**Vitis vinifera VIT_01s0026g02410 (60S ribosomal protein L34) [A5C1J0]**

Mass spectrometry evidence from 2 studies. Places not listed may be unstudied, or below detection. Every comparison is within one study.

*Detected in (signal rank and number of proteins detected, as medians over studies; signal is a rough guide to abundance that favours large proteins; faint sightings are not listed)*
  leaf petiole — rank 450 of 3900 (1 study)
  leaf petiole (Vitis vinifera with Grapevine red blotch virus) — rank 480 of 4000 (1 study)
  berry skin (Vitis vinifera with Vitis berlandieri with Vitis riparia) — rank 500 of 1000 (1 study)
  berry skin — rank 550 of 1000 (1 study)
  young leaf (Vitis vinifera with Grapevine red blotch virus) — rank 860 of 2400 (1 study)
  young leaf — rank 960 of 2400 (1 study)
  leaf — rank 1300 of 2300 (1 study)
  leaf (Vitis vinifera with Grapevine red blotch virus) — rank 1900 of 3000 (1 study)